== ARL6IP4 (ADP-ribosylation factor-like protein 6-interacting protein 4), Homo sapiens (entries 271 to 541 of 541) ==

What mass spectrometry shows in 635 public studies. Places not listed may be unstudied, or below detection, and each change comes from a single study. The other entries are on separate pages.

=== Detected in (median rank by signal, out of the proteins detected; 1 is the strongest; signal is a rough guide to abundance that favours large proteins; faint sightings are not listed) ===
* iPSC-derived astrocytes | rank 3600 of 6900 (3 studies, 2300 to 4600)
* HepAD38 cells | rank 2900 of 4400 (1 study)
* HAP1 cells | rank 3700 of 7100 (8 studies, middle half 2400 to 4300)
* EBC-1 cells | rank 3700 of 7100 (1 study)
* KYSE-270 cells | rank 4000 of 8300 (1 study)
* A375R cells | rank 3300 of 5600 (1 study)
* HBEC3-KT cells | rank 3000 of 4600 (1 study)
* pericytes | rank 3500 of 6500 (1 study)
* HFFF2 cells (Homo sapiens with Human betaherpesvirus 5) | rank 3600 of 6800 (1 study)
* A375 cells | rank 3400 of 6200 (10 studies, middle half 3300 to 4000)
* A549 cells (Homo sapiens with Human adenovirus C serotype 5) | rank 3300 of 5600 (1 study)
* OCI-AML5 cells | rank 3400 of 5900 (1 study)
* embryonic stem cells | rank 4000 of 8100 (4 studies, 3600 to 5000)
* ovarian carcinoma | rank 2900 of 4400 (1 study)
* LNCaP AI cells | rank 3600 of 6700 (1 study)
* NIH:OVCAR-3 cells | rank 3100 of 4900 (1 study)
* PL-21 cells | rank 3400 of 5700 (1 study)
* JJN-3 cells | rank 4100 of 8400 (1 study)
* U2OS cells | rank 3600 of 6500 (12 studies, middle half 2900 to 4300)
* KURAMOCHI cells | rank 3200 of 5100 (1 study)
* kidney | rank 3600 of 6400 (1 study)
* SNU-423 cells | rank 3600 of 6600 (1 study)
* bone marrow plasma cells | rank 3400 of 5900 (1 study)
* glioblastoma cells | rank 3800 of 7200 (3 studies, 2200 to 4600)
* peripheral blood mononuclear cells | rank 3500 of 6300 (2 studies, 3000 to 4100)
* microglia | rank 3800 of 7200 (1 study)
* HPAC cells | rank 3500 of 6100 (1 study)
* BT-20 cells | rank 3500 of 6000 (2 studies, 2000 to 5000)
* JeKo-1 cells | rank 3300 of 5500 (1 study)
* embryoid bodies | rank 3900 of 7200 (1 study)
* medulloblastoma | rank 4000 of 7700 (2 studies, 3000 to 5000)
* 1BR3-hTERT cells | rank 3900 of 7400 (1 study)
* tonsil | rank 3200 of 5000 (1 study)
* OCI-AML3 cells | rank 3300 of 5200 (2 studies, 3000 to 3700)
* ES-2 cells | rank 3200 of 4800 (1 study)
* iPSC-derived dopaminergic neurons | rank 4300 of 8800 (1 study)
* OVSAHO cells | rank 3300 of 5000 (1 study)
* kidney tubulointerstitium | rank 3800 of 6800 (1 study)
* iPSC-derived myoblasts | rank 3500 of 5700 (1 study)
* EGI-1 cells | rank 3500 of 5800 (1 study)
* pluripotent stem cells | rank 3500 of 5600 (1 study)
* HEK293 Flp-In cells | rank 4300 of 8400 (1 study)
* KG-1 cells | rank 3600 of 6000 (1 study)
* THP-1 cells (Homo sapiens with Semliki Forest virus) | rank 3300 of 4900 (1 study)
* Hep3B2.1-7 cells | rank 3800 of 6600 (1 study)
* PNT1A cells | rank 3400 of 5300 (1 study)
* iPSC-derived cardiac cells | rank 3900 of 6800 (1 study)
* RCC4 cells | rank 3700 of 6300 (1 study)
* NALM-6 cells | rank 4200 of 8100 (1 study)
* peripheral blood leukemia cells | rank 3500 of 5600 (3 studies, 3000 to 3800)
* stem cell-derived cerebral organoids | rank 3500 of 5600 (1 study)
* K029A cells | rank 3800 of 6600 (1 study)
* NCI-H1975 cells | rank 4200 of 7900 (1 study)
* Caco-2 cells (Homo sapiens with Severe acute respiratory syndrome coronavirus 2) | rank 3700 of 6100 (2 studies, 2400 to 5000)
* SK-MEL-239 cells | rank 3200 of 4700 (1 study)
* HUVEC-CS cells | rank 3700 of 5900 (1 study)
* foreskin fibroblasts | rank 4000 of 7200 (1 study)
* Huh7 cells (Homo sapiens with Severe acute respiratory syndrome coronavirus 2) | rank 3700 of 5900 (2 studies, 2900 to 4500)
* neurons | rank 3600 of 5800 (1 study)
* tumor pericytes | rank 3600 of 5600 (1 study)
* TT cells | rank 4300 of 8100 (1 study)
* double-positive cells | rank 3700 of 5800 (1 study)
* A549-hACE2 cells | rank 4000 of 6700 (1 study)
* luminal progenitor cells | rank 3700 of 5800 (1 study)
* NCI-H660 cells | rank 4800 of 9500 (1 study)
* choroid plexus organoids | rank 4000 of 6300 (1 study)
* SKM-1 cells | rank 3900 of 6000 (1 study)
* Caco-2 cells | rank 4000 of 6300 (2 studies, 2900 to 5000)
* AGS cells | rank 3600 of 5300 (3 studies, 3500 to 4300)
* SK-N-BE(2) cells | rank 3900 of 6000 (1 study)
* LNCaP cells | rank 4000 of 6400 (4 studies, 3300 to 4600)
* renal proximal tubular epithelial cells | rank 4400 of 7500 (1 study)
* Calu-3 cells (Homo sapiens with Severe acute respiratory syndrome coronavirus 2) | rank 4300 of 7400 (3 studies, 2300 to 5000)
* A549-hACE2 cells (Homo sapiens with Severe acute respiratory syndrome coronavirus 2) | rank 4100 of 6700 (1 study)
* 293T cells | rank 4400 of 7600 (1 study)
* 293T cells (Homo sapiens with Severe acute respiratory syndrome coronavirus 2) | rank 4400 of 7600 (1 study)
* skin | rank 3700 of 5200 (1 study)
* iPSC-derived astrocytes (Homo sapiens with JC polyomavirus) | rank 4400 of 7600 (1 study)
* A-498 cells | rank 4400 of 7400 (1 study)
* metastatic pancreatic ductal adenocarcinoma tumor | rank 4300 of 7000 (1 study)
* jejunal enterocytes | rank 4000 of 6200 (1 study)
* HL-60 cells | rank 3900 of 5800 (2 studies, 3900 to 4000)
* VL-17A cells | rank 4000 of 6100 (1 study)
* Flp-In 293 cells | rank 4500 of 7700 (1 study)
* MEL202 R625G-DEG cells | rank 4600 of 7900 (1 study)
* LX-2 cells | rank 4400 of 7300 (2 studies, 4100 to 4700)
* telencephalic organoids | rank 4000 of 5900 (1 study)
* mesenchymal stem cells | rank 4300 of 6900 (2 studies, 4300 to 4400)
* urothelial cells | rank 4500 of 7500 (1 study)
* iPSC-derived neural cells | rank 4800 of 8300 (1 study)
* MelJuSo cells | rank 4300 of 6700 (1 study)
* vertebra | rank 4000 of 5700 (1 study)
* WM239A cells | rank 4400 of 7200 (1 study)
* HCCLM3 cells | rank 4000 of 5800 (1 study)
* liver spheroids | rank 4100 of 5900 (1 study)
* urothelial cells (Homo sapiens with BK polyomavirus) | rank 4600 of 7500 (1 study)
* renal proximal tubular epithelial cells (Homo sapiens with BK polyomavirus) | rank 4600 of 7500 (1 study)
* head and neck squamous cell carcinoma tumor | rank 5100 of 9200 (1 study)
* LM2 cells | rank 4600 of 7400 (1 study)
* CD8+ CAR-T cells | rank 4300 of 6400 (1 study)
* OV231 cells | rank 4600 of 7200 (1 study)
* cervical squamous cell carcinoma cells | rank 4300 of 6300 (1 study)
* intestinal organoid monolayers (Homo sapiens with microbial community) | rank 4400 of 6300 (1 study)
* HFFF-TERT fibroblasts (Homo sapiens with Human betaherpesvirus 5) | rank 4900 of 7800 (1 study)
* medulloblastoma tumor | rank 5100 of 8300 (1 study)
* KCNR cells | rank 5200 of 8700 (1 study)
* GSC456 glioblastoma stem cells | rank 4700 of 7000 (1 study)
* OECM-1 cells | rank 4600 of 6700 (1 study)
* colon goblet cells | rank 4700 of 6800 (1 study)
* liver metastasis | rank 4800 of 7000 (1 study)
* fibroblasts (Homo sapiens with Human betaherpesvirus 5) | rank 4800 of 6900 (1 study)
* gastric cancer cell lines | rank 5100 of 7500 (1 study)
* melanoma | rank 5000 of 7300 (1 study)
* IMR-90 cells | rank 5100 of 7500 (1 study)
* MAST109 cells | rank 5700 of 8700 (1 study)
* Mast97 cells | rank 5800 of 8700 (1 study)
* kidney tubular epithelial cells | rank 6000 of 9200 (1 study)

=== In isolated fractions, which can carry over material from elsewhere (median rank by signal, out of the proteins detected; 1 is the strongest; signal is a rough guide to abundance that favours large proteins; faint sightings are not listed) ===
* RPE1 cells, DNA-protein cross-links | rank 280 of 2200 (1 study)
* HEK293 cells, polysome fractions 11-20 | rank 430 of 2300 (1 study)
* HEK293 cells, nucleus | rank 350 of 1200 (1 study)
* NGP cells, plasma membrane | rank 1300 of 5500 (1 study)
* MDA-MB-231 cells, membranes | rank 1200 of 4300 (1 study)
* HEK293 cells, chromatin | rank 1300 of 4500 (1 study)
* engineered vascular tissue, ECM-enriched extract (guanidine) | rank 2200 of 7800 (1 study)

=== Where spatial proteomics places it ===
* nucleus | NCI-H1568 cells, NCI-H1975 cells, NCI-H2009 cells, NCI-H727 cells, THP-1 cells

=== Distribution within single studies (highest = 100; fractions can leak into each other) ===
* hepatocytes 100, liver sinusoidal endothelial cells 45, Kupffer cells 16, hepatic stellate cells 12
* SIG-M5 cells 100, UT-7 cells 99, HEL92.1.7 cells 99, OCI-AML2 cells 93, down to HL-60 cells 43
* SK-MEL-1 cells 100, A375 cells 68, SH-4 cells 62, RPMI-7951 cells 59, down to G-361 cells 48
* TANOUE cells 100, RPMI-8402 cells 89, DND-41 cells 85, MOLT-17 cells 85, down to P30-OHKUBO cells 38
* A3 cells 100, TALL-104 cells 88, COG-LL-355h cells 83, HPB-ALL cells 80, down to SEM cells 17
* Jurkat cells 100, SK-N-AS cells 55, HEK293T cells 54, CAL-33 cells 31
* HepG2 cells 100, PH5CH hepatocytes 91, HLF cells 81, PLC/PRF/5 cells 71, down to HuH-1 cells 24
* MCF7 cells 100, A431 cells 86, K562 cells 85, LPS141 cells 84, down to NCI-H1975 cells 46
* SW1990 cells 100, HPAC cells 68, MIA PaCa-2 cells 68, PANC-1 cells 36, down to AsPC-1 cells 25
* HepG2 cells 100, PH5CH cells 91, HLF cells 80, PH5CH-LTm cells 79, down to HuH-1 cells 24
* K562 cells 100, NOMO-1 cells 75, MOLM-16 cells 38

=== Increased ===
* 3D culture vs 2D adherent culture, control shGFP cells, in human A673 Ewing sarcoma cells: 1.4-fold (n=3)
* C7 (10 µM, 1 h) vs DMSO, both stimulated with bFGF, in human D425 medulloblastoma cells: 1.4-fold (n=3)
* CSC-enriched spheroids in serum-free 3D culture vs adherent parental cells in serum-containing medium, in human HCT116 colorectal cancer cells: 2.3-fold (n=3)
* MLN4924 vs DMSO in cysteine-free medium, in human HEK293T cells: 1.6-fold (n=4)
* 25 µM mitragynine (24 h) vs DMSO vehicle, in human HT-29 colorectal adenocarcinoma cells: 1.7-fold (n=5)
* 50 µM mitragynine (24 h) vs DMSO vehicle, in human HT-29 colorectal adenocarcinoma cells: 2.4-fold (n=5)
* FAM134C-GFP rescue vs double knockout without rescue, in human H9 embryonic stem cell-derived induced neurons at day 12 of differentiation: 1.3-fold (n=3)
* iPSC-derived endothelial cells (day 21) vs undifferentiated iPSCs, in human iPSC-derived endothelial cells vs human induced pluripotent stem cells: 2.1-fold (n=3)
* day 3 of neuronal differentiation vs undifferentiated iPSCs, in human KOLF2.1J iPSCs differentiated into neurons in culture: 2.4-fold (n=5)
* large cell carcinoma vs adenocarcinoma, in early-stage non-small cell lung cancer tumours: 1.7-fold (n=22)
* co-culture with neural progenitor cells vs spheroids alone, in human MCF-7 breast cancer cells FACS-sorted from 3D spheroids: 1.7-fold (n=4)
* long-term estrogen deprivation vs parental regular medium, in human MCF7 breast cancer cells: 1.6-fold (n=3)
* LPS (100 ng/ml, 4 h) vs unstimulated, in CD14+ monocytes purified from human peripheral blood and cultured 4 h in RPMI with 5% FCS: 1.9-fold (n=5)
* 5 uM brequinar (7 days) vs DMSO, in human PaTu-8902 pancreatic cancer cells: 1.4-fold (n=3)
* fragile X syndrome vs control, in neurons differentiated from human pluripotent stem cells: quantified only in FXS (n=4)
* VZV infection (30 h) vs uninfected, in human SK-N-BE2 neuroblastoma cells: 1.5-fold (n=4)

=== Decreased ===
* 6 Gy irradiation (48 h) vs untreated, in PBRM1 knockout cells, in human 1BR3-hTERT immortalized fibroblasts: 1.5-fold (n=2)
* CR-1-31-B (10 nM, 36 h) vs DMSO, in human A375 melanoma cells: 1.7-fold (n=4)
* CR-1-31-B (10 nM, 36 h) vs DMSO, in BRAF-inhibitor-resistant human A375R melanoma cells selected with PLX4032: 1.5-fold (n=4)
* actinomycin D + nutlin-3a vs untreated, in human A549 lung carcinoma cells (lysate): 1.8-fold (n=3)
* RTCB knockout vs non-targeting control, both pre-treated with interferon alpha, in human A549 lung adenocarcinoma cells pre-treated with interferon alpha: quantified only in NTC control (n=4)
* bleomycin (60 ug/mL, 72 h) vs DMSO control, in human A549 lung adenocarcinoma cells: 1.7-fold (n=5)
* PRDX6 knockdown vs control siRNA, in human A549 lung carcinoma cells: quantified only in Control (n=3)
* PRDX6 knockdown vs control siRNA, both with 4 Gy ionizing radiation, in human A549 lung carcinoma cells: 1.8-fold (n=3)
* osteogenic induction for 14 days vs growth medium (day 0), mock control cells, in human ASC/TERT1 adipose-derived mesenchymal stem cells carrying an empty vector: 3-fold (n=3)
* osteogenic induction for 14 days vs growth medium (day 0), control shRNA cells, in human ASC/TERT1 adipose-derived mesenchymal stem cells carrying a control shRNA vector: 2.1-fold (n=3)
* EBV infection (2 days) vs uninfected, in primary B cells isolated from human peripheral blood and cultured: 1.7-fold (n=3)
* EBV infection (4 days) vs uninfected, in primary B cells isolated from human peripheral blood and cultured: 1.5-fold (n=3)
* EBV infection (7 days) vs uninfected, in primary B cells isolated from human peripheral blood and cultured: 1.5-fold (n=3)
* EBV infection (14 days) vs uninfected, in primary B cells isolated from human peripheral blood and cultured: 1.6-fold (n=3)
* EBV infection (28 days) vs uninfected, in primary B cells isolated from human peripheral blood and cultured: 1.6-fold (n=3)
* prototypic OROV BeAn infection vs mock, in brain organoids derived from human induced pluripotent stem cells: 2-fold (n=3)
* cortical organoids (IDMA medium) vs undifferentiated iPSCs, in 10-week cortical organoids differentiated from human induced pluripotent stem cells vs human induced pluripotent stem cells (UCLiOO017-A-1 line): 1.7-fold (n=3)
* rosiglitazone vs solvent control, in adipocytes differentiated in culture from stromal vascular fraction cells of human subcutaneous adipose tissue: 1.6-fold (n=7)
* YRDC knockdown vs control knockdown, both in high threonine medium, in human GSC456 glioblastoma stem cells: 1.5-fold (n=4)
* gefitinib-resistant HCC827/GR vs parental HCC827, in human HCC827 lung adenocarcinoma cells: 1.5-fold (n=3)
* AAV5 triple transfection (72 h) vs mock transfection, in human FreeStyle 293-F (HEK293) suspension cells: 2.2-fold (n=3)
* cycloheximide (100 µg/ml, 24 h) vs DMSO, in human HEK293 cells: 1.4-fold (n=3)
* chronic heat stress 39 °C for 1 day vs 37 °C, wild type, in human HEK293T cells: 1.9-fold (n=3)
* FBXO31 D334N vs wild-type FBXO31, both induced with Shield-1 for 12 h, in FBXO31-knockout human HEK293T cells carrying Shield-1-inducible DD-FLAG-FBXO31: 1.4-fold (n=3)
* cysteine-free medium vs complete medium (24 h), in human HEK293T cells: 1.5-fold (n=4)
* LYSET knockout vs wild type, in lysosomes purified from human HEK293T cells: 7.4-fold (n=3)
* narciclasine (24 h) vs DMSO, in human HMC3 microglial cells: 1.7-fold (n=3)
* Torin2 (24 h) vs DMSO, in human HMC3 microglial cells: 2.2-fold (n=3)
* MERS-CoV infection (24 h) vs mock, in human Huh7 hepatoma cells: 1.5-fold (n=3)
* SARS-CoV infection (24 h) vs mock, in human Huh7 hepatoma cells: 2.1-fold (n=3)
* SARS-CoV infection (48 h) vs mock, in human Huh7 hepatoma cells: 2-fold (n=3)
* day 1 vs day 0 of neuronal differentiation, in H9 human embryonic stem cells differentiating into induced neurons by NGN2 induction: 1.5-fold (n=2)
* day 2 vs day 0 of neuronal differentiation, in H9 human embryonic stem cells differentiating into induced neurons by NGN2 induction: 1.3-fold (n=2)
* day 8 vs day 0 of neuronal differentiation, in H9 human embryonic stem cells differentiating into induced neurons by NGN2 induction: 2.4-fold (n=2)
* day 10 vs day 0 of neuronal differentiation, in H9 human embryonic stem cells differentiating into induced neurons by NGN2 induction: 1.9-fold (n=2); this study has 2 more such comparisons
* iPSC 201B7 vs parental dermal fibroblasts, in human induced pluripotent stem cells 201B7 vs human dermal fibroblasts HDF1388 in culture: 5.6-fold (n=3)
* day 60 vs day 5 of maturation, cTnC D65A mutant, in human iPSC-derived cardiomyocytes: 6.5-fold (n=3)
* day 5 vs day 0 of doxycycline-induced NGN3 differentiation, in human NGN3-inducible iPSC-derived neurons (NGN3m line) differentiated in culture: quantified only in Day 0 (n=3)
* day 5 vs day 3 of doxycycline-induced NGN3 differentiation, in human NGN3-inducible iPSC-derived neurons (NGN3m line) differentiated in culture: quantified only in Day 3 (n=3)
* day 7 of differentiation vs day 0 iPSCs, in human Ff-I01 iPSCs differentiated into hepatocyte-like cells in 2D culture: 1.8-fold (n=3)
* day 9 of differentiation vs day 0 iPSCs, in human Ff-I01 iPSCs differentiated into hepatocyte-like cells in 2D culture: 2.1-fold (n=3)
* day 11 of differentiation vs day 0 iPSCs, in human Ff-I01 iPSCs differentiated into hepatocyte-like cells in 2D culture: 1.9-fold (n=3)
* day 13 of differentiation vs day 0 iPSCs, in human Ff-I01 iPSCs differentiated into hepatocyte-like cells in 2D culture: 2.8-fold (n=3); this study has 2 more such comparisons
* CDS2 knockout vs control sgRNA, in human K562 leukemia cells: 1.6-fold (n=4)
* ATP6V1E1 knockdown vs non-targeting control, in lysosomes isolated by Lyso-IP from human K562 CRISPRi cells (total lysosomal extract): 3.7-fold (n=3)
* MALAT1 knockdown vs negative control, in human LM3 hepatocellular carcinoma cells: 1.5-fold (n=3)
* palbociclib (7 days) vs DMSO, in serum-containing medium, in human MDA-MB-231 breast cancer cells: 1.7-fold (n=2)
* palbociclib (7 days) vs DMSO, serum-free medium for the last 24 h, in human MDA-MB-231 breast cancer cells: 1.6-fold (n=3)
* doxycycline-induced EWSR1-FLI1 knockdown vs untreated, in human MHH-ES-1 Ewing sarcoma cells with doxycycline-inducible EWSR1-FLI1 shRNA: 1.6-fold (n=3)
* IGF1 supplementation vs none, day 8 of differentiation, in primary human myotubes differentiated in culture from skeletal muscle myoblasts in serum-free medium: 2.4-fold (n=4)
* IGF1 supplementation vs none, day 10 of differentiation, in primary human myotubes differentiated in culture from skeletal muscle myoblasts in serum-free medium: 3.5-fold (n=4)
* day 10 vs day 1 of differentiation, with IGF1, in primary human myotubes differentiated in culture from skeletal muscle myoblasts in serum-free medium: 3.7-fold (n=4)
* day 18 vs day 0 of neuronal induction, 2D culture, in human ReNcell neural stem cells differentiated into neurons: 2-fold (n=2)
* 10 µM TCBPS vs DMSO (8 days), in in vitro differentiated human SGBS adipocytes: 1.6-fold (n=4)
* retinoic acid in 10% FBS for 6 days vs undifferentiated, in human SH-SY5Y neuroblastoma cells: 2.3-fold (n=3)
* retinoic acid then retinoic acid plus TPA in 10% FBS for 6 days vs undifferentiated, in human SH-SY5Y neuroblastoma cells: 1.6-fold (n=3)
* Japanese encephalitis virus infection vs mock, in human SK-N-SH neuroblastoma cells: quantified only in mock (n=3)
* synovial sarcoma vs undifferentiated pleomorphic sarcoma, in formalin-fixed paraffin-embedded soft tissue sarcoma tumours from patients: 3.6-fold (n=8)
* MVA infection (12 h) vs mock-infected (12 h), in PMA-differentiated human THP-1 macrophages: 1.4-fold (n=2)
* MVA infection with cytosine arabinoside (12 h) vs mock-infected (12 h), in PMA-differentiated human THP-1 macrophages: 1.4-fold (n=2)
* DON plus prostratin vs untreated, in human U1 promonocytic cells latently infected with HIV-1: 1.4-fold (n=3)
* DON vs untreated, in human U937 promonocytic cells: 1.6-fold (n=3)
* DON plus prostratin vs untreated, in human U937 promonocytic cells: 1.8-fold (n=3)
* aging vs control, in human WI-38 fibroblast cells: 2.6-fold

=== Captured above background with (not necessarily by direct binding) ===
* AMANZI G RNA pull-down vs sense control RNA pull-down, in RNA pull-downs from nuclear extract of human cultured cells: 5-fold (n=3)
* DHX15 pull-down vs control IgG, in immunoprecipitates from cultured human cells carrying a control Renilla sgRNA: 2.1-fold (n=3)
* UXT BioID vs EGFP BioID, with FBS, in streptavidin pull-downs of BioID-labelled proteins from human Flp-In T-REx 293 cells: 11-fold (n=3)
* UXT BioID vs EGFP BioID, starvation, in streptavidin pull-downs of BioID-labelled proteins from human Flp-In T-REx 293 cells: 8.8-fold (n=3)
* RNase H digestion of 28S rRNA vs no RNase H, in UV-crosslinked human HCT116 cells, RNA-crosslinked proteins released by targeted RNase H digestion: 2-fold (n=5)
* RNase H digestion of full-length 45S rRNA vs no RNase H, in UV-crosslinked human HCT116 cells, RNA-crosslinked proteins released by targeted RNase H digestion: 2.1-fold (n=4)
* anti-IGF2BP3 pull-down with RNase wash vs control IgG, DMSO vehicle, in anti-IGF2BP3 or control IgG immunoprecipitates from human HCT116 cells: 29-fold (n=3)
* One-STrEP-LGP2 pull-down vs One-STrEP-Cherry pull-down, in Strep-tag pull-downs from human HEK293 cells: quantified only in LGP2 bait (n=3)
* RNPS1 C-terminal deletion-TurboID vs NLS-TurboID control, in streptavidin pull-downs of biotinylated proteins from human HEK293 Flp-In T-REx cells expressing FLAG-TurboID constructs: quantified only in RNPS1 DelC (n=4)
* AMP-Rlig1 pull-down vs bead control, unstressed cells, in pull-downs with recombinant AMP-Rlig1 from lysates of human HEK293 Rlig1-knockout cells vs pull-downs with beads alone from lysates of human HEK293 Rlig1-knockout cells: 9.4-fold (n=3)
* K57A-Rlig1 pull-down vs bead control, unstressed cells, in pull-downs with recombinant K57A-Rlig1 from lysates of human HEK293 Rlig1-knockout cells vs pull-downs with beads alone from lysates of human HEK293 Rlig1-knockout cells: 4-fold (n=3)
* AMP-Rlig1 pull-down vs bead control, menadione-treated cells, in pull-downs with recombinant AMP-Rlig1 from lysates of human HEK293 Rlig1-knockout cells vs pull-downs with beads alone from lysates of human HEK293 Rlig1-knockout cells: 11-fold (n=3)
* K57A-Rlig1 pull-down vs bead control, menadione-treated cells, in pull-downs with recombinant K57A-Rlig1 from lysates of human HEK293 Rlig1-knockout cells vs pull-downs with beads alone from lysates of human HEK293 Rlig1-knockout cells: 4.8-fold (n=3)
* YAP1 antibody IP in parental cells vs YAP1 antibody IP in YAP1 knockout cells, in endogenous immunopurifications from human HEK293A cells: quantified only in YAP1 IP (n=3)
* BmTyr with Cu labeling vs untransfected, in human HEK293T cells, nucleus proximity-labeling samples: quantified only in BmTyr Cu (n=3)
* Af1521 beads vs empty beads, with wild-type PARP14 expressed, in Af1521 macrodomain pull-downs from human HEK293T cells expressing YFP-PARP14 vs empty control-bead pull-downs from human HEK293T cells expressing YFP-PARP14: 15-fold (n=5, technical repeats)
* Af1521 beads vs empty beads, with macrodomain 1 mutant PARP14 expressed, in Af1521 macrodomain pull-downs from human HEK293T cells expressing YFP-PARP14 vs empty control-bead pull-downs from human HEK293T cells expressing YFP-PARP14: 14-fold (n=5, technical repeats)
* PRICKLE2 miniTurboID vs miniTurboID alone, in streptavidin pull-downs of biotinylated proteins from human HEK293 T-REx cells expressing miniTurboID-V5: 3.4-fold (n=5)
* probe BG135 pull-down vs control beads, in streptavidin bead pull-downs from lysate of human INA-6 myeloma cells: quantified only in probe BG135 (n=3)
* probe BG137 pull-down vs control beads, in streptavidin bead pull-downs from lysate of human INA-6 myeloma cells: quantified only in probe BG137 (n=3)
* ERα-Flag BAR without doxycycline vs with doxycycline (ERα-Flag silenced), in anti-Flag BAR pull-downs from human MCF7-Tet-Off cells with inducible ERα-Flag: 2.7-fold (n=3)
* IRF9-TurboID vs TurboID-GFP, both with IFN-α2 for 20 min, in streptavidin pull-downs of biotinylated proteins from human MRC-5/hTERT lung fibroblasts expressing TurboID fusions: quantified only in IRF9 20 min (n=3)
* IRF9-TurboID vs TurboID-GFP, both with IFN-α2 for 120 min, in streptavidin pull-downs of biotinylated proteins from human MRC-5/hTERT lung fibroblasts expressing TurboID fusions: quantified only in IRF9 120 min (n=3)
* CHD1 pull-down vs IgG control, in anti-CHD1 RIME pull-downs of cross-linked chromatin from human prostate cancer cells vs anti-IgG RIME pull-downs of cross-linked chromatin from human prostate cancer cells: quantified only in CHD1 IP (n=2)
* anti-phospho-STAT3 (Y705) pull-down vs IgG control pull-down, scrambled siRNA, in pull-downs from human primary CD4+ T cells differentiated in culture into Th17 cells: quantified only in Scrambled pSTAT3 (n=4)
* poly(I:C) vs poly(C), in nucleic acid affinity pull-downs from lysates of human THP-1 cells: 4.5-fold (n=4)
* GFP-VPS4a pull-down vs GFP control pull-down, in anti-GFP pull-downs from human U2OS cells: quantified only in VPS4a bait (n=3)

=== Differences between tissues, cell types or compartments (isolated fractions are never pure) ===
* nucleus vs cytosol, resting cells, in Homo sapiens CD4+ T cells: 2.5-fold lower (n=3)
* nuclear fraction vs cytoplasmic fraction, in Homo sapiens HEK293F cells: 3.6-fold higher (n=4)
* hepatic stellate cells vs hepatocytes, in Homo sapiens: 6.3-fold lower (n=3)
* HUVECs vs iPSCs, in Homo sapiens: 2-fold higher (n=3)
* liver sinusoidal endothelial cells vs hepatocytes, in Homo sapiens: 2.2-fold lower (n=3)

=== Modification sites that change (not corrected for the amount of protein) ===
* S148 phosphorylation (Q66PJ3): okadaic acid vs untreated, in human retinal pigment epithelial cells: 1.3-fold lower (n=3)
* S148 phosphorylation (Q66PJ3): 4 days vs 0 min of differentiation, in human pluripotent stem cells differentiating into cerebral organoids: 1.4-fold higher (n=4)
* S148 phosphorylation (Q66PJ3): MRTX1257 (72 h) vs DMSO, in human SW837 colorectal cancer cells: 2.4-fold lower (n=4)
* S148 phosphorylation (Q66PJ3): hypoxia and glucose deprivation vs normoxia and glucose-replete, in human T24 bladder cancer cells: 2.4-fold higher (n=3)
* S182 phosphorylation (Q66PJ3): 10% serum (10 min) vs untreated, in human HaCaT cells: 3.1-fold higher (n=4)
* S182 phosphorylation (Q66PJ3): okadaic acid vs untreated, in human retinal pigment epithelial cells: 1.6-fold higher (n=3)
* S182 phosphorylation (Q66PJ3): DYRK1A(WT)-SFB overexpression vs parental, in human RPE-1 retinal pigment epithelial cells: 1.7-fold lower (n=4)
* S182 phosphorylation (Q66PJ3): kinase-dead DYRK1A(K188R)-SFB vs wild-type DYRK1A-SFB overexpression, in human RPE-1 retinal pigment epithelial cells: 1.3-fold higher (n=4)
* S182 phosphorylation (Q66PJ3): SCF (8 min) vs untreated, in human skin-derived mast cells cultured from skin: 3.8-fold lower (n=3)
* S182 phosphorylation (Q66PJ3): SCF (30 min) vs untreated, in human skin-derived mast cells cultured from skin: 3.5-fold lower (n=3)
* S182 phosphorylation (Q66PJ3): SCF (8 min) vs untreated, in human skin-derived mast cells cultured from foreskin tissue: 3.8-fold lower (n=3)
* S182 phosphorylation (Q66PJ3): SCF (30 min) vs untreated, in human skin-derived mast cells cultured from foreskin tissue: 3.5-fold lower (n=3)
* S37 phosphorylation (Q66PJ3): cisplatin for 24 h vs untreated, V5-CT45 cells, in human OVCAR5 ovarian cancer cells: 7.8-fold higher (n=4)
* S37 phosphorylation (Q66PJ3): vvDD-IL2 vaccinia virus infection vs mock, in human PANC-1 pancreatic carcinoma cells: 1.3-fold lower (n=4)
* S41 phosphorylation (Q66PJ3): DYRK1B-SFB overexpression (doxycycline, 36 h) vs DYRK1B control line, in human RPE1 epithelial cells: 1.5-fold lower (n=2)
* S47 phosphorylation (Q66PJ3): 10% serum (10 min) vs untreated, in human cardiac myocytes (HCM) in culture: 30-fold higher (n=4)
* S55 phosphorylation (Q66PJ3): 30 min anti-IgM stimulation vs unstimulated, both with DMSO solvent, in human BL-2 Burkitt lymphoma cells: 1.5-fold lower (n=2)
* S55 phosphorylation (Q66PJ3): activation for 6 h vs unstimulated, in human Jurkat T cells: 1.8-fold lower (n=3)
* S55 phosphorylation (Q66PJ3): DYRK1B-SFB overexpression (doxycycline, 36 h) vs DYRK1B control line, in human RPE1 epithelial cells: 1.8-fold lower (n=2)
* S57 phosphorylation (Q66PJ3): activation for 18 h vs unstimulated, in human Jurkat T cells: 2-fold lower (n=3)
* S57 phosphorylation (Q66PJ3): DYRK1A(WT)-SFB overexpression vs parental, in human RPE-1 retinal pigment epithelial cells: 1.7-fold lower (n=4)
* S57 phosphorylation (Q66PJ3): kinase-dead DYRK1A(K188R)-SFB vs wild-type DYRK1A-SFB overexpression, in human RPE-1 retinal pigment epithelial cells: 1.6-fold higher (n=4)
* T48 phosphorylation (Q66PJ3): 10% serum (10 min) vs untreated, in human BT-474 cells: 9.3-fold higher (n=4)